Neurospora crassa histone deacetylase (hda-3)

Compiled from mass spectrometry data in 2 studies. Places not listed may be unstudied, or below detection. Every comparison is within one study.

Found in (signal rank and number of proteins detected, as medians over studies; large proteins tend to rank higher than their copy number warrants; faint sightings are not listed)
- conidia | #1100 of 3600 (1 study)
- cultured cells | #2000 of 3600 (1 study)
- mycelium | #2000 of 3600 (1 study)